# PPP1R21 Protein phosphatase 1 regulatory subunit 21 in Chlorocebus sabaeus [A0A0D9RMD5]

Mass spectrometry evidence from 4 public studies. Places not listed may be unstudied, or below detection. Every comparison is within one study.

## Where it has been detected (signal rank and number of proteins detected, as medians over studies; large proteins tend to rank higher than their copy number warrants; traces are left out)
* Vero E6 cells (Chlorocebus sabaeus with Severe acute respiratory syndrome coronavirus 2)	#1900 of 4400 (3 studies, 1600 to 2500)
* Vero E6 cells	#2100 of 5100 (2 studies, 1500 to 2800)
* COS-7 cells	#4100 of 7900 (1 study)